# FERMT3 – FERM domain containing kindlin 3 in Felis catus

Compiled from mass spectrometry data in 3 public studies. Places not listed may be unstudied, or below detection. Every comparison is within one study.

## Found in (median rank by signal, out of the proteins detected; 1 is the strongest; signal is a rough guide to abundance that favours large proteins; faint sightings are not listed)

- blood serum | rank 300 of 1600 (1 study)
- connective tissue | rank 1200 of 1800 (1 study)
- renal cortex | rank 1600 of 2600 (1 study)